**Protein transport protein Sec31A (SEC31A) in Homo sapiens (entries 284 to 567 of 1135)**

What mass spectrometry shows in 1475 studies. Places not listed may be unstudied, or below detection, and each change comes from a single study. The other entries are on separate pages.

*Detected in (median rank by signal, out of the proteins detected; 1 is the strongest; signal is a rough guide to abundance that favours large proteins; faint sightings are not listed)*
  EA.hy926 cells: rank 810 of 7900 (2 studies, 660 to 960)
  kidney cortex: rank 620 of 4600 (2 studies, 520 to 730)
  SK-OV-3 cells: rank 600 of 4400 (4 studies, 410 to 640)
  infrarenal aorta: rank 440 of 2300 (1 study)
  vertebra bone marrow: rank 680 of 5400 (1 study)
  stem cell-derived cerebral organoids: rank 690 of 5600 (1 study)
  patient-derived tumoroids: rank 750 of 6600 (1 study)
  hESC-derived organoids: rank 780 of 7200 (1 study)
  SK-N-SH cells (Homo sapiens with West Nile virus): rank 530 of 3200 (1 study)
  cultured cancer cells: rank 850 of 8300 (1 study)
  Huh7 cells: rank 750 of 6500 (14 studies, middle half 320 to 1200)
  LNCaP cells: rank 660 of 5000 (8 studies, middle half 550 to 770)
  iPSC-derived astrocytes: rank 770 of 6800 (4 studies, 350 to 1100)
  Huh1 cells: rank 720 of 5900 (2 studies, 340 to 1100)
  pancreatic tumor stroma: rank 410 of 1900 (1 study)
  SW1463 cells: rank 870 of 8600 (1 study)
  U2OS cells: rank 660 of 5000 (19 studies, middle half 510 to 960)
  iPSC-derived cortical neurons: rank 700 of 5500 (2 studies, 540 to 860)
  ML-2 cells: rank 720 of 5800 (1 study)
  MOLT-4 cells: rank 710 of 5600 (2 studies, 580 to 840)
  Caco-2 cells (Homo sapiens with Severe acute respiratory syndrome coronavirus 2): rank 680 of 5100 (4 studies, 470 to 1000)
  ileum: rank 570 of 3500 (1 study)
  colon goblet cells: rank 790 of 6800 (1 study)
  KG-1a cells: rank 740 of 6000 (1 study)
  kidney tubules: rank 680 of 5000 (1 study)
  HCA2 fibroblasts: rank 430 of 2000 (1 study)
  RS4;11 cells: rank 740 of 5800 (1 study)
  ERα-CALUX cells: rank 670 of 4700 (1 study)
  hCMEC/D3 cells: rank 720 of 5500 (2 studies, 600 to 840)
  PLB-985 cells: rank 750 of 5900 (1 study)
  EBC-1 cells: rank 820 of 7100 (1 study)
  adipocytes: rank 600 of 3700 (2 studies, 190 to 1000)
  K562 cells: rank 750 of 5900 (24 studies, middle half 470 to 1000)
  BxPC-3 cells: rank 560 of 3300 (3 studies, 560 to 1300)
  honeycomb cyst airway: rank 580 of 3500 (1 study)
  MKL-1 cells (Homo sapiens with Merkel cell polyomavirus): rank 610 of 3900 (1 study)
  colon mucosa: rank 600 of 3700 (4 studies, 490 to 630)
  ECRF24 cells: rank 560 of 3300 (1 study)
  HAP1 cells: rank 830 of 7000 (12 studies, middle half 450 to 990)
  A549 cells (Homo sapiens with Influenza A virus): rank 830 of 7100 (4 studies, 650 to 1200)
  UPMD2 cells: rank 560 of 3200 (1 study)
  HT-1080 cells: rank 700 of 5000 (5 studies, 680 to 1600)
  testicular peritubular cells: rank 500 of 2600 (2 studies, 320 to 680)
  SKM-1 cells: rank 770 of 6000 (1 study)
  OPM-2 cells: rank 900 of 8100 (1 study)
  Ramos cells: rank 670 of 4500 (5 studies, 380 to 1100)
  2102Ep cells: rank 570 of 3200 (1 study)
  WPMY-1 cells: rank 560 of 3100 (1 study)
  MDA-MB-468 cells: rank 750 of 5600 (5 studies, 480 to 1100)
  primary hepatocytes: rank 700 of 4900 (3 studies, 580 to 840)
  transplanted colon organoids: rank 690 of 4700 (1 study)
  cortex-derived Silk-Ovarioids: rank 240 of 580 (1 study)
  iPSC-derived podocytes: rank 590 of 3400 (1 study)
  Burkitt lymphoma tumor: rank 700 of 4900 (1 study)
  right atrial appendage: rank 630 of 3900 (1 study)
  brown adipocytes: rank 560 of 3100 (1 study)
  iPSC-derived neurons: rank 830 of 6800 (6 studies, 490 to 1600)
  MRC-5 cells: rank 500 of 2400 (2 studies, 460 to 530)
  92-1 cells: rank 550 of 2900 (1 study)
  trophectoderm-like cells: rank 940 of 8600 (1 study)
  glioblastoma stem cells: rank 590 of 3400 (1 study)
  NCI-H1975 cells: rank 750 of 5500 (2 studies, 520 to 990)
  mammary xenograft tumor (Homo sapiens with Mus musculus): rank 920 of 8100 (1 study)
  HEL92.1.7 cells: rank 780 of 5800 (1 study)
  BLM cells: rank 900 of 7700 (1 study)
  esophagus: rank 600 of 3400 (5 studies, 500 to 1100)
  colorectal tumor: rank 650 of 4000 (5 studies, 550 to 1300)
  cardiac fibroblasts: rank 580 of 3200 (2 studies, 230 to 920)
  LX-2 cells: rank 880 of 7300 (2 studies, 650 to 1100)
  RPTEC/TERT1 cells: rank 590 of 3300 (2 studies, 580 to 600)
  thyroid gland: rank 650 of 4000 (3 studies, 600 to 660)
  SCaBER cells: rank 760 of 5400 (1 study)
  vertebra: rank 780 of 5700 (1 study)
  Kasumi-1 cells: rank 700 of 4500 (3 studies, 540 to 2900)
  medulla-derived Silk-Ovarioids: rank 250 of 580 (1 study)
  neural stem cells: rank 960 of 8400 (2 studies, 840 to 1100)
  cortical organoids: rank 730 of 4900 (4 studies, 380 to 950)
  U1 cells (Homo sapiens with Human immunodeficiency virus 1): rank 840 of 6400 (1 study)
  neuroepithelial stem cells: rank 600 of 3200 (1 study)
  THP-1 cells (Homo sapiens with Semliki Forest virus): rank 740 of 4900 (1 study)
  skin mast cells: rank 570 of 2900 (1 study)
  Caco-2 cells: rank 740 of 4900 (6 studies, 420 to 940)
  MCF10A cells: rank 710 of 4500 (10 studies, middle half 580 to 900)
  A549 cells: rank 840 of 6200 (29 studies, middle half 620 to 1000)
  A549-ACE2 cells: rank 800 of 5700 (3 studies, 680 to 910)
  CaOV3 cells: rank 760 of 5000 (1 study)
  lymphoma cell lines: rank 1000 of 9100 (1 study)
  H4 cells: rank 770 of 5100 (1 study)
  THP-1 macrophages: rank 740 of 4800 (9 studies, middle half 660 to 1000)
  pancreatic stroma: rank 480 of 2000 (1 study)
  A549-ACE2 cells (Homo sapiens with Severe acute respiratory syndrome coronavirus 2): rank 810 of 5700 (3 studies, 630 to 880)
  3D bone model: rank 620 of 3300 (1 study)
  iPSC-derived cardiac cells: rank 890 of 6800 (1 study)
  HBEC3-KT cells: rank 740 of 4600 (1 study)
  PSN1 cells: rank 1000 of 8900 (1 study)
  enteroids: rank 860 of 6300 (1 study)
  pluripotent stem cell-derived neurons: rank 700 of 4100 (1 study)
  prostate tumor orthograft (Homo sapiens with Mus musculus): rank 600 of 3000 (1 study)
  A549 cells (Homo sapiens with Influenza B virus): rank 800 of 5300 (1 study)
  KMS-34 cells: rank 750 of 4700 (1 study)
  MDA-MB-231 cells: rank 710 of 4100 (38 studies, middle half 540 to 1100)
  SW1710 cells: rank 560 of 2500 (1 study)
  mature monocyte-derived dendritic cells: rank 680 of 3800 (1 study)
  bladder cancer cell lines: rank 780 of 4900 (1 study)
  monocyte-derived mature dendritic cells: rank 700 of 3900 (1 study)
  LS180 cells: rank 1200 of 11000 (1 study)
  CHLA-266 cells: rank 590 of 2700 (1 study)
  JHOC-5 cells: rank 930 of 6900 (2 studies, 760 to 1100)
  head and neck squamous cell carcinoma tumor: rank 1100 of 9200 (1 study)
  HFF cells infected with parasites (Toxoplasma gondii with Homo sapiens): rank 720 of 4000 (1 study)
  pelvis: rank 840 of 5400 (1 study)
  aortic valve: rank 700 of 3800 (1 study)
  ACHN cells: rank 670 of 3400 (1 study)
  T47D cells: rank 740 of 4300 (8 studies, middle half 310 to 1100)
  293T cells: rank 840 of 5400 (2 studies, 730 to 950)
  AC16 cells: rank 920 of 6500 (2 studies, 860 to 970)
  WaGa cells (Homo sapiens with Merkel cell polyomavirus): rank 740 of 4200 (1 study)
  LN-229 cells: rank 620 of 2900 (1 study)
  adipose tissue mast cells: rank 630 of 3000 (1 study)
  pelvis bone marrow: rank 850 of 5500 (1 study)
  ventricular zone: rank 590 of 2600 (1 study)
  C-28/I2 cells: rank 710 of 3800 (1 study)
  A673 cells: rank 890 of 5900 (2 studies, 700 to 1100)
  NCI-H23 cells: rank 860 of 5400 (2 studies, 800 to 910)
  UMRC-2 cells: rank 570 of 2400 (1 study)
  liver metastasis: rank 970 of 7000 (1 study)
  T2 cells: rank 800 of 4700 (1 study)
  tear fluid: rank 640 of 3000 (5 studies, 350 to 1300)
  LP-1 cells: rank 1100 of 8100 (1 study)
  451Lu cells: rank 740 of 4000 (1 study)
  iPSC-derived microglia: rank 810 of 4800 (4 studies, 480 to 1200)
  prostate: rank 590 of 2500 (4 studies, 330 to 1300)
  OCI-AML5 cells: rank 900 of 5900 (1 study)
  THP-1 cells: rank 780 of 4400 (18 studies, middle half 610 to 980)
  colorectal adenoma: rank 850 of 5200 (2 studies, 650 to 1000)
  cerebral organoids: rank 870 of 5400 (9 studies, middle half 780 to 940)
  A549-ACE2 cells (Homo sapiens with Severe acute respiratory syndrome-related coronavirus): rank 890 of 5700 (1 study)
  22Rv1 cells: rank 850 of 5200 (7 studies, 580 to 1900)
  colon: rank 780 of 4300 (8 studies, middle half 530 to 1000)
  naive T cells: rank 870 of 5400 (1 study)
  lung: rank 690 of 3400 (9 studies, middle half 520 to 1100)
  induced pluripotent stem cells: rank 1000 of 7000 (20 studies, middle half 790 to 1200)
  thoracic aorta: rank 990 of 6800 (1 study)
  A375 cells: rank 920 of 5900 (14 studies, middle half 750 to 1200)
  Caki-2 cells: rank 690 of 3300 (1 study)
  chronic lymphocytic leukemia cells: rank 750 of 3800 (3 studies, 430 to 1200)
  JJN-3 cells: rank 1100 of 8400 (1 study)
  mitral valve: rank 660 of 3000 (1 study)
  Calu-3 cells (Homo sapiens with Severe acute respiratory syndrome coronavirus 2): rank 1000 of 7400 (4 studies, 610 to 1300)
  gastric cancer cell lines: rank 1100 of 7500 (1 study)
  right atrium: rank 880 of 5200 (2 studies, 540 to 1200)
  Panc-1 cells: rank 910 of 5600 (8 studies, middle half 810 to 980)
  NIH:OVCAR-3 cells: rank 860 of 4900 (1 study)
  paraganglioma: rank 720 of 3500 (1 study)
  fibroblastic foci: rank 550 of 2000 (2 studies, 540 to 560)
  skull bone marrow: rank 810 of 4300 (1 study)
  Hs68 cells: rank 420 of 1200 (1 study)
  A1847 cells: rank 810 of 4400 (1 study)
  PEER cells: rank 720 of 3400 (1 study)
  AGS cells: rank 890 of 5300 (3 studies, 850 to 920)
  embryonic stem cells: rank 1000 of 7100 (6 studies, 540 to 1700)
  Huh-7 Lunet cells: rank 650 of 2700 (1 study)
  HK-2 cells (Homo sapiens with Severe acute respiratory syndrome coronavirus 2): rank 820 of 4300 (1 study)
  epithelium overlying fibroblastic foci: rank 630 of 2500 (1 study)
  pheochromocytoma cells: rank 760 of 3600 (1 study)
  peripheral blood leukemia cells: rank 940 of 5600 (3 studies, 930 to 1100)
  iPSC-derived macrophages: rank 850 of 4500 (4 studies, 720 to 2100)
  memory T cells: rank 940 of 5500 (1 study)
  Expi293F cells: rank 740 of 3400 (1 study)
  SU.86.86 cells: rank 1100 of 7900 (1 study)
  embryoid bodies: rank 1100 of 7200 (1 study)
  HEL cells: rank 950 of 5500 (1 study)
  U937 cells: rank 930 of 5400 (6 studies, 700 to 2800)
  PC-3 and PC-3M cells: rank 660 of 2600 (1 study)
  Hs 766T cells: rank 630 of 2400 (2 studies, 520 to 740)
  perirhinal cortex: rank 900 of 4900 (1 study)
  differentiated neurons: rank 730 of 3200 (1 study)
  KG-1 cells: rank 1000 of 6000 (1 study)
  intermediate monocytes: rank 830 of 4100 (1 study)
  BT12 cells: rank 630 of 2400 (1 study)
  ALL-SIL cells: rank 740 of 3300 (1 study)
  LUHMES cells: rank 890 of 4700 (2 studies, 710 to 1100)
  KM12C cells: rank 1100 of 6800 (1 study)
  bronchial epithelial cells: rank 790 of 3700 (3 studies, 290 to 820)
  HL-60 cells: rank 880 of 4500 (6 studies, 540 to 3300)
  macrophages: rank 780 of 3600 (2 studies, 480 to 1100)
  DU145 cells: rank 1000 of 6200 (2 studies, 920 to 1100)
  cortical plate: rank 660 of 2600 (1 study)
  colorectal cancer organoids: rank 1000 of 6200 (3 studies, 870 to 1300)
  PeTa cells: rank 800 of 3700 (1 study)
  mature monocyte-derived dendritic cells (Homo sapiens with human herpesvirus 1): rank 810 of 3800 (1 study)
  MCF-7 cells: rank 850 of 4200 (36 studies, middle half 560 to 1100)
  SK-N-BE(2) cells: rank 1100 of 6600 (2 studies, 1000 to 1100)
  microglia: rank 1100 of 7200 (1 study)
  ReN-derived astrocytes: rank 640 of 2300 (1 study)
  MEG-01 cells: rank 1100 of 7300 (2 studies, 1000 to 1200)
  T24 cells: rank 870 of 4400 (4 studies, 320 to 1300)
  epithelial cells: rank 710 of 2900 (1 study)
  nasal epithelium ALI culture (Homo sapiens with Severe acute respiratory syndrome coronavirus 2): rank 870 of 4300 (1 study)
  H1299 cells: rank 1100 of 7300 (3 studies, 950 to 1200)
  meningioma: rank 530 of 1600 (2 studies, 440 to 620)
  PANC-1 and stellate cell co-culture: rank 620 of 2200 (1 study)
  RCC4 cells: rank 1100 of 6300 (1 study)
  dermal microvascular endothelial cells: rank 1100 of 6700 (2 studies, 620 to 1600)
  bile duct: rank 900 of 4600 (1 study)
  peripheral blood leukocytes: rank 850 of 4100 (1 study)
  MV4-11 cells: rank 1100 of 6300 (6 studies, 660 to 1600)
  GP2d cells: rank 1100 of 6200 (1 study)
  nasal epithelium ALI culture: rank 880 of 4300 (1 study)
  H292 cells: rank 550 of 1700 (1 study)
  keratinocytes: rank 860 of 4100 (6 studies, 440 to 1100)
  mature monocyte-derived dendritic cells (Homo sapiens with human herpesvirus 2): rank 830 of 3800 (1 study)
  SW480 and SW620 cells: rank 810 of 3700 (1 study)
  Huh7 xenograft tumor (Homo sapiens with Mus musculus): rank 890 of 4400 (1 study)
  skin tumor: rank 1100 of 6500 (1 study)
  H9 embryonic stem cells: rank 910 of 4600 (1 study)
  HEK293T cells (Homo sapiens with Severe acute respiratory syndrome coronavirus 2): rank 980 of 5200 (1 study)
  U251 cells: rank 1000 of 5400 (3 studies, 910 to 1200)
  neural progenitor cells: rank 1000 of 5700 (5 studies, 850 to 1500)
  HFE cells: rank 550 of 1700 (1 study)
  RPMI-8226 cells: rank 940 of 4900 (3 studies, 660 to 1200)
  monocyte-derived mature dendritic cells (Homo sapiens with Human alphaherpesvirus 2): rank 850 of 3900 (1 study)
  Calu-3 cells: rank 1200 of 7400 (2 studies)
  A549 cells (Homo sapiens with Severe acute respiratory syndrome coronavirus 2): rank 870 of 4100 (4 studies, 480 to 940)
  monocyte-derived mature dendritic cells (Homo sapiens with Human alphaherpesvirus 1): rank 850 of 3900 (1 study)
  SK-N-BE(2) cells (Homo sapiens with Human alphaherpesvirus 3): rank 1000 of 5600 (1 study)
  hippocampal graft (Homo sapiens with Mus musculus): rank 1200 of 7600 (1 study)
  Caki-1 cells: rank 720 of 2800 (2 studies, 650 to 800)
  DAOY cells: rank 1100 of 5900 (2 studies, 970 to 1200)
  iPSC-derived dopaminergic neurons: rank 1300 of 8800 (1 study)
  adrenal gland: rank 1100 of 6300 (3 studies, 840 to 1100)
  A2780 cells: rank 1100 of 6100 (4 studies, 810 to 1200)
  EGI-1 cells: rank 1100 of 5800 (1 study)
  HMy2.C1R cells: rank 1200 of 7700 (1 study)
  bone marrow leukemic blasts: rank 650 of 2200 (1 study)
  iPS cells: rank 810 of 3400 (5 studies, 750 to 1000)
  AsPC-1 cells: rank 880 of 4000 (3 studies, 860 to 910)
  CD34+ bone marrow cells: rank 900 of 4100 (1 study)
  UM-UC-3 cells: rank 900 of 4100 (2 studies, 760 to 1000)
  platelets: rank 800 of 3300 (6 studies, 150 to 970)
  NUGC cells: rank 660 of 2200 (1 study)
  NT2-D1 cells: rank 970 of 4800 (1 study)
  monocytes (Homo sapiens with Zika virus): rank 750 of 2800 (1 study)
  AML cells: rank 1100 of 5800 (4 studies, 520 to 1400)
  OE33 cells: rank 960 of 4600 (2 studies, 940 to 980)
  menstrual blood-derived mesenchymal stem cells: rank 510 of 1300 (1 study)
  COR-L24 cells: rank 1300 of 8500 (1 study)
  imBMEP-A cells: rank 850 of 3500 (1 study)
  colon organoids: rank 830 of 3300 (3 studies, 560 to 1000)
  oral squamous cell carcinoma: rank 960 of 4600 (1 study)
  HCC38 cells: rank 440 of 960 (1 study)
  HSB-2 cells: rank 830 of 3300 (1 study)
  colon submucosa/wall: rank 790 of 3000 (1 study)
  iPSC-derived midbrain dopaminergic neurons: rank 1200 of 6800 (2 studies, 630 to 1800)
  HEK293T cells: rank 1000 of 5200 (47 studies, middle half 680 to 1300)
  subcutaneous adipose tissue: rank 910 of 3900 (3 studies, 870 to 1200)
  glioblastoma: rank 850 of 3400 (8 studies, middle half 680 to 1100)
  telencephalic organoids: rank 1100 of 5900 (1 study)
  circulating osteoprogenitor cells: rank 780 of 2900 (1 study)
  HUVEC-CS cells: rank 1100 of 5900 (1 study)
  AML blasts: rank 1100 of 5800 (2 studies, 920 to 1300)
  conventional CD4+ T cells: rank 800 of 3000 (1 study)
  SEM cells: rank 1300 of 8100 (1 study)
  SK-MEL-2 cells: rank 1200 of 6600 (1 study)
  cardiac organoids: rank 1100 of 5200 (2 studies, 880 to 1200)
  glomerulus: rank 630 of 1800 (4 studies, 560 to 1000)
  THP-1 cells (Homo sapiens with Mycobacterium marinum): rank 810 of 3100 (1 study)
  SiHa cells (Homo sapiens with Human papillomavirus type 16): rank 930 of 3900 (1 study)
  A431/CCKBR cells: rank 880 of 3500 (1 study)
  ascending colon: rank 710 of 2300 (1 study)
  glomeruli: rank 920 of 3800 (2 studies, 860 to 990)
  CA1 region of hippocampus: rank 1100 of 5300 (1 study)
  HEK293 cells: rank 1200 of 5900 (49 studies, middle half 1000 to 1500)
  femoral artery: rank 900 of 3600 (1 study)
  BE(2)-C cells: rank 1100 of 5400 (2 studies)
  sonicate fluid: rank 780 of 2700 (1 study)
  monocyte-derived dendritic cells: rank 690 of 2100 (1 study)
  786-O cells: rank 660 of 1900 (2 studies, 590 to 720)
  left atrium: rank 1100 of 5300 (1 study)
  distal colon: rank 600 of 1600 (1 study)
  SK-MEL-147 cells: rank 1400 of 8000 (1 study)
  SW620 cells: rank 1200 of 6500 (5 studies, 1000 to 1500)
  NCI-H2030 cells: rank 1100 of 5600 (2 studies, 890 to 1400)
  terminal ileum: rank 600 of 1500 (1 study)